== SP_0182 methylcrotonoyl-CoA carboxylase in Streptococcus pneumoniae ==

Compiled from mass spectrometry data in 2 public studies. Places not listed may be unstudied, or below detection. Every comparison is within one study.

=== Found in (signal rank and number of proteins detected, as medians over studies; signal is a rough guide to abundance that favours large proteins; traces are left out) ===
• cultured cells | no. 560 of 1100 (2 studies, 470 to 660)

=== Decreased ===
• in vivo-mimicking metal medium (IVM-CDM) vs standard CDM, in Streptococcus pneumoniae strain BHN100 cultured to exponential phase: 1.9-fold (n=3)
• in vivo-mimicking metal medium (IVM-CDM) vs standard CDM, in Streptococcus pneumoniae strain BHN418 cultured to exponential phase: 2.4-fold (n=3)